**PFN2 Profilin-2, Homo sapiens (entries 1 to 240 of 962)**

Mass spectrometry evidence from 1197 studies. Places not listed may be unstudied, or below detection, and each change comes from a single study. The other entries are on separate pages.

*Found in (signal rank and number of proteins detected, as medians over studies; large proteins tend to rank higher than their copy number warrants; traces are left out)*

telencephalic organoids	no. 40 of 5900 (1 study)
differentiated neurons	no. 41 of 3200 (1 study)
teratoma	no. 50 of 3400 (1 study)
double-positive cells	no. 75 of 5800 (1 study)
neurons	no. 81 of 5800 (1 study)
LX-2 cells	no. 110 of 7300 (2 studies, 100 to 120)
brain organoids (Homo sapiens with Oropouche virus)	no. 93 of 5200 (1 study)
LGG275 astrocytoma cells	no. 110 of 5300 (1 study)
cortical plate	no. 94 of 2600 (1 study)
substantia nigra	no. 130 of 4800 (3 studies, 110 to 170)
iPSC-derived astrocytes (Homo sapiens with JC polyomavirus)	no. 190 of 7600 (1 study)
KURAMOCHI cells	no. 160 of 5100 (1 study)
neuroepithelial stem cells	no. 140 of 3200 (1 study)
dentate gyrus	no. 180 of 4900 (1 study)
NIH:OVCAR-3 cells	no. 190 of 4900 (1 study)
induced neurons	no. 210 of 5900 (5 studies, 110 to 1300)
medulloblastoma tumor	no. 250 of 8300 (1 study)
iPSC-derived midbrain dopaminergic neurons	no. 230 of 6800 (2 studies, 150 to 300)
iPSC-derived midbrain progenitor cells	no. 230 of 6700 (1 study)
brainstem	no. 190 of 4000 (1 study)
IMR-32 cells	no. 170 of 3200 (1 study)
ES-2 cells	no. 210 of 4800 (1 study)
neural progenitor cells	no. 240 of 5700 (5 studies, 96 to 460)
frontal lobe	no. 170 of 3000 (1 study)
temporal cortex	no. 220 of 4800 (2 studies, 190 to 250)
germinal vesicle oocytes	no. 260 of 6000 (1 study)
medulloblastoma	no. 320 of 7700 (2 studies, 240 to 400)
motor cortex	no. 200 of 3000 (1 study)
JHOC-5 cells	no. 300 of 6900 (2 studies, 250 to 350)
2-cell embryo	no. 280 of 6100 (1 study)
brain	no. 250 of 4700 (5 studies, 120 to 590)
iPSC-derived dopaminergic neurons	no. 350 of 8800 (1 study)
SK-MEL-2 cells	no. 310 of 6600 (1 study)
BT40 cells	no. 260 of 4600 (1 study)
ventricular zone	no. 200 of 2600 (1 study)
A375R cells	no. 300 of 5600 (1 study)
CA1 region of hippocampus	no. 300 of 5300 (1 study)
cerebral cortex	no. 290 of 4600 (6 studies, 140 to 580)
colon cancer cells	no. 340 of 6100 (1 study)
OVSAHO cells	no. 320 of 5000 (1 study)
middle temporal gyrus	no. 260 of 3200 (1 study)
MD55A3 cells	no. 400 of 7700 (1 study)
hippocampus	no. 300 of 4100 (4 studies, 280 to 430)
A431 cells	no. 360 of 6200 (4 studies, 56 to 2000)
dorsolateral prefrontal cortex	no. 250 of 2800 (1 study)
choroid plexus organoids	no. 370 of 6300 (1 study)
A2780 cells	no. 380 of 6100 (4 studies, 220 to 1200)
CaOV3 cells	no. 350 of 5000 (1 study)
entorhinal cortex	no. 350 of 4800 (1 study)
iPSC-derived astrocytes	no. 420 of 6800 (4 studies, 110 to 1400)
QBI-293 cells	no. 420 of 7000 (1 study)
thoracic aorta	no. 420 of 6800 (1 study)
hippocampal graft (Homo sapiens with Mus musculus)	no. 460 of 7600 (1 study)
medulla oblongata	no. 280 of 2900 (1 study)
SK-MEL-147 cells	no. 470 of 8000 (1 study)
H1299 cells	no. 450 of 7300 (3 studies, 380 to 540)
lateral ganglionic eminence	no. 150 of 770 (1 study)
sensorimotor cortex	no. 300 of 3200 (1 study)
Panc-1 cells	no. 400 of 5600 (8 studies, middle half 340 to 530)
BE(2)-C cells	no. 400 of 5400 (2 studies, 370 to 420)
143B cells	no. 370 of 4500 (1 study)
brainstem organoids	no. 310 of 3000 (1 study)
DU145 cells	no. 450 of 6200 (2 studies, 350 to 560)
skeletal muscle organoids	no. 180 of 920 (1 study)
AC16 cells	no. 470 of 6500 (2 studies, 380 to 560)
MDA-MB-415 cells	no. 380 of 4000 (1 study)
carotid artery	no. 280 of 2200 (1 study)
PANC-1 and stellate cell co-culture	no. 280 of 2200 (1 study)
frontal cortex	no. 360 of 3500 (6 studies, 89 to 430)
neural stem cells	no. 560 of 8400 (2 studies, 360 to 760)
HEK293 Flp-In cells	no. 560 of 8400 (1 study)
cholangiocytes	no. 530 of 7500 (1 study)
perirhinal cortex	no. 430 of 4900 (1 study)
iPSC-derived cardiomyocyte differentiation culture	no. 410 of 4400 (1 study)
prefrontal cortex	no. 250 of 1600 (3 studies, 240 to 1400)
high-grade glioma	no. 370 of 3500 (2 studies, 240 to 490)
cerebral organoids	no. 470 of 5400 (9 studies, middle half 160 to 490)
pluripotent stem cell-derived neurons	no. 410 of 4100 (1 study)
femoral artery	no. 400 of 3600 (1 study)
soleus muscle	no. 450 of 4700 (2 studies, 250 to 650)
iPSC-derived myoblasts	no. 500 of 5700 (1 study)
HEK293A cells	no. 440 of 4400 (1 study)
LPS141 cells	no. 550 of 6600 (1 study)
SNU-475 cells	no. 220 of 1000 (1 study)
Flp-In 293 cells	no. 610 of 7700 (1 study)
olfactory bulb	no. 390 of 3000 (2 studies, 140 to 640)
SaOS-2 cells	no. 520 of 5400 (2 studies, 150 to 890)
HFFF2 cells	no. 590 of 6700 (1 study)
testicular peritubular cells	no. 370 of 2600 (2 studies, 270 to 460)
mammary xenograft tumor (Homo sapiens with Mus musculus)	no. 650 of 8100 (1 study)
NCI-H660 cells	no. 730 of 9500 (1 study)
white matter	no. 340 of 2000 (6 studies, 110 to 630)
iPSC-derived podocytes	no. 450 of 3400 (1 study)
limbal epithelial stem cells	no. 500 of 4100 (1 study)
cytotrophoblast progenitor cells	no. 420 of 2900 (1 study)
SNU-387 cells	no. 620 of 6300 (2 studies, 500 to 740)
SK-OV-3 cells	no. 490 of 3900 (5 studies, 200 to 760)
SH-SY5Y cells	no. 670 of 7100 (15 studies, middle half 470 to 1600)
NCI-H2030 cells	no. 600 of 5600 (2 studies, 110 to 1100)
iPSC-derived neuronal cells	no. 700 of 7600 (1 study)
bronchoalveolar lavage fluid	no. 460 of 3200 (2 studies, 320 to 600)
pancreatic stellate cells	no. 420 of 2600 (2 studies, 190 to 640)
kidney tubules	no. 580 of 5000 (1 study)
medial ganglionic eminence	no. 230 of 760 (1 study)
occipital cortex	no. 510 of 3800 (1 study)
blastocyst	no. 630 of 5800 (1 study)
DKFZ-BT40 cells	no. 640 of 5600 (1 study)
patient-derived glioblastoma cells	no. 560 of 4100 (1 study)
hTERT RPE-1 cells	no. 740 of 7100 (3 studies, 250 to 1700)
ReN-derived astrocytes	no. 420 of 2300 (1 study)
cortical neurons	no. 400 of 2200 (1 study)
RCC4 cells	no. 700 of 6300 (1 study)
glioblastoma tumor	no. 490 of 3100 (1 study)
astrocytes	no. 570 of 4000 (3 studies, 250 to 1600)
iPSC-derived neural stem cells (Homo sapiens with Dengue virus)	no. 360 of 1500 (1 study)
kidney organoids	no. 580 of 3800 (2 studies, 330 to 830)
NB1 cells	no. 850 of 8300 (2 studies, 740 to 970)
BLM cells	no. 820 of 7700 (1 study)
anterior lens capsule	no. 690 of 5500 (1 study)
LN-18 cells	no. 450 of 2300 (1 study)
glioblastoma	no. 550 of 3400 (8 studies, middle half 410 to 850)
aortic valve	no. 590 of 3800 (1 study)
HK-2 cells	no. 650 of 4600 (2 studies, 510 to 780)
VL-17A cells	no. 740 of 6100 (1 study)
skeletal muscle	no. 440 of 2100 (16 studies, middle half 370 to 640)
neural stem cell spheroids	no. 490 of 2600 (1 study)
striatum	no. 280 of 840 (1 study)
SKOV3-IP1 cells	no. 760 of 6300 (1 study)
Merkel cell carcinoma xenograft tumor (Homo sapiens with Mus musculus)	no. 990 of 11000 (1 study)
alveolar type 2 epithelial cells	no. 490 of 2600 (1 study)
dorsal subventricular zone	no. 270 of 770 (1 study)
A1847 cells	no. 660 of 4400 (1 study)
small airway	no. 510 of 2600 (1 study)
NCH82 cells	no. 510 of 2600 (1 study)
PC-3 cells	no. 800 of 6400 (9 studies, middle half 570 to 1200)
retina	no. 640 of 4100 (2 studies, 460 to 830)
upper respiratory tract swabs (Homo sapiens with Severe acute respiratory syndrome coronavirus 2)	no. 350 of 1200 (1 study)
LUHMES cells	no. 690 of 4700 (2 studies, 560 to 830)
pluripotent stem cells	no. 770 of 5600 (1 study)
iPSC-derived neurons	no. 850 of 6800 (6 studies, 120 to 3600)
spinal cord	no. 300 of 820 (1 study)
sperm	no. 660 of 4000 (7 studies, 360 to 3000)
cerebellar white matter	no. 310 of 890 (1 study)
melanoma	no. 890 of 7300 (3 studies, 240 to 3900)
iPSC-derived cortical neurons	no. 770 of 5500 (2 studies, 160 to 1400)
HT-1080 cells	no. 740 of 5000 (5 studies, 330 to 870)
Flp-In T-REx 293 cells	no. 950 of 8300 (1 study)
lymph node	no. 470 of 2000 (1 study)
SW48 cells	no. 610 of 3400 (1 study)
subplate	no. 310 of 830 (1 study)
SK-N-BE(2) cells	no. 870 of 6600 (2 studies, 610 to 1100)
U2OS cells	no. 790 of 5400 (17 studies, middle half 640 to 1600)
exocrine pancreas	no. 820 of 5800 (2 studies, 640 to 1000)
hepatic progenitor cells	no. 630 of 3400 (1 study)
iPSC-derived neural stem cells	no. 420 of 1500 (1 study)
dermal fibroblasts	no. 790 of 5300 (10 studies, middle half 550 to 1400)
BT-474 cells	no. 830 of 5800 (4 studies, 440 to 1800)
stem cell-derived islets	no. 750 of 4700 (1 study)
HT-29 cells	no. 930 of 7100 (6 studies, 600 to 1500)
cerebellum	no. 670 of 3700 (5 studies, 280 to 1700)
pancreatic duct-like organoids	no. 790 of 5200 (2 studies, 510 to 1100)
brain endothelial cells	no. 1000 of 8500 (1 study)
skeletal muscle interstitial fluid	no. 220 of 380 (1 study)
SK-N-BE(2)-C cells	no. 770 of 4700 (1 study)
AC16 cells (Homo sapiens with Severe acute respiratory syndrome coronavirus 2)	no. 740 of 4400 (1 study)
Caki-2 cells	no. 510 of 2100 (2 studies, 410 to 610)
HD-MB03 cells	no. 740 of 4300 (2 studies, 620 to 870)
iPSC-derived neural stem cells (Homo sapiens with Zika virus)	no. 440 of 1500 (1 study)
jejunal enteroids	no. 930 of 6700 (1 study)
bone marrow mesenchymal progenitor cells	no. 670 of 3500 (1 study)
cortical organoids	no. 790 of 4800 (5 studies, 330 to 3900)
A375 cells	no. 860 of 5600 (14 studies, middle half 560 to 1000)
differentiated SH-SY5Y cells	no. 420 of 1300 (1 study)
H9 embryonic stem cells	no. 770 of 4600 (1 study)
Huh7 cells (Homo sapiens with Zika virus)	no. 490 of 1800 (1 study)
BJ-5ta cells	no. 930 of 6400 (1 study)
skin fibroblasts	no. 750 of 4100 (8 studies, middle half 470 to 950)
Calu-3 cells	no. 1000 of 7400 (2 studies, 300 to 1700)
SGBS preadipocytes	no. 600 of 2600 (1 study)
nasal epithelium ALI culture	no. 770 of 4300 (1 study)
SK-N-SH cells (Homo sapiens with Severe acute respiratory syndrome coronavirus 2)	no. 800 of 4600 (1 study)
cerebellar cortex	no. 400 of 1100 (2 studies, 380 to 410)
IGROV1 cells	no. 850 of 5200 (1 study)
U-87 MG cells	no. 1000 of 7400 (3 studies, 810 to 1300)
pheochromocytoma cells	no. 720 of 3600 (1 study)
MIA PaCa-2 cells	no. 850 of 5100 (13 studies, middle half 700 to 1600)
RPE1 cells	no. 660 of 3000 (5 studies, 570 to 740)
Calu-3 cells (Homo sapiens with Severe acute respiratory syndrome coronavirus 2)	no. 1000 of 7400 (4 studies, 320 to 2000)
cardiac organoids	no. 880 of 5200 (2 studies, 830 to 930)
iPSC-derived cardiac cells	no. 1000 of 6800 (1 study)
HSC-6 cells	no. 690 of 3200 (1 study)
UM-UC-3 cells	no. 780 of 4100 (2 studies, 700 to 860)
retinal pigment epithelium	no. 1000 of 7100 (1 study)
glioma stem cells	no. 1000 of 7000 (3 studies, 720 to 1400)
nasal epithelium ALI culture (Homo sapiens with Severe acute respiratory syndrome coronavirus 2)	no. 810 of 4300 (1 study)
KGN cells	no. 790 of 4100 (3 studies, 380 to 930)
hepatocyte-like cells	no. 700 of 3300 (1 study)
ACHN cells	no. 730 of 3400 (1 study)
Capan-2 cells	no. 610 of 2400 (3 studies, 350 to 1500)
Huh7 cells (Homo sapiens with Poliovirus)	no. 530 of 1800 (1 study)
OVCAR-8 cells	no. 980 of 6000 (3 studies, 440 to 2200)
lung airway cells	no. 490 of 1500 (1 study)
CFPAC-1 cells	no. 590 of 2200 (2 studies, 470 to 720)
bronchial epithelial cells (Homo sapiens with Severe acute respiratory syndrome-related coronavirus)	no. 940 of 5400 (1 study)
dental pulp stem cells	no. 840 of 4400 (1 study)
H441 cells	no. 1100 of 7700 (2 studies, 980 to 1300)
meibomian gland carcinoma cells	no. 780 of 3800 (1 study)
HCC1937 cells	no. 820 of 4100 (1 study)
ERα-CALUX cells	no. 880 of 4700 (1 study)
A-498 cells	no. 940 of 5300 (2 studies, 660 to 1200)
prostate	no. 650 of 2500 (3 studies, 340 to 940)
cardiac endothelial cells	no. 1200 of 8400 (1 study)
meningioma	no. 600 of 2100 (1 study)
pancreatic islets	no. 880 of 4700 (3 studies, 180 to 3100)
IMR-90 cells	no. 1100 of 7500 (1 study)
tear fluid	no. 670 of 2700 (6 studies, 330 to 1400)
BEAS-2B cells	no. 540 of 1700 (2 studies, 420 to 670)
fibroblasts	no. 1100 of 6800 (5 studies, 360 to 2700)
ovary	no. 780 of 3600 (2 studies, 750 to 820)
PSN1 cells	no. 1200 of 8900 (1 study)
U251 cells	no. 970 of 5400 (3 studies, 780 to 2100)
GAMG cells	no. 1100 of 7000 (2 studies, 830 to 1400)
iPSC-derived endothelial cells	no. 1100 of 6700 (1 study)
trophectoderm-like cells	no. 1200 of 8600 (1 study)
kidney endothelial cells	no. 1200 of 8500 (1 study)
pericytes	no. 1100 of 6500 (1 study)
cardiac microtissue	no. 770 of 3300 (1 study)
HAP1 cells	no. 1100 of 7000 (12 studies, middle half 720 to 1800)
HCC38 cells	no. 420 of 960 (1 study)
786-O cells	no. 590 of 1900 (2 studies, 570 to 610)
coronary artery smooth muscle cells	no. 810 of 3600 (2 studies, 600 to 1000)
HBEC3-KT cells	no. 920 of 4600 (1 study)
coronary artery endothelial cells	no. 930 of 4700 (3 studies, 540 to 2000)
T-REx-293 cells	no. 1100 of 7100 (2 studies, 570 to 1700)
lung endothelial cells	no. 1300 of 8500 (1 study)
MRC-5 cells	no. 810 of 3500 (3 studies, 720 to 4000)
cardiac fibroblasts	no. 770 of 3200 (2 studies, 300 to 1200)
menstrual blood-derived mesenchymal stem cells	no. 490 of 1300 (1 study)
intestinal epithelial cell monolayers	no. 1000 of 5500 (1 study)
MelJuSo cells	no. 970 of 5000 (2 studies, 590 to 1300)